**Vanillylamine**

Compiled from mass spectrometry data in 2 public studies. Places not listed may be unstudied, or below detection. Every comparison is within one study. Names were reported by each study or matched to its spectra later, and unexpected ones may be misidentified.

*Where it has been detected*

mother bulb (Corydalis yanhusuo) — 1 study
son bulb (Corydalis yanhusuo) — 1 study
fruit (Eriobotrya japonica) — 1 study

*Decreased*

maturity period vs expansion period [mother bulbs of field-grown Corydalis yanhusuo]: 3.2x (n=3)
maturity period vs expansion period [son bulbs of field-grown Corydalis yanhusuo]: 2.4x (n=3)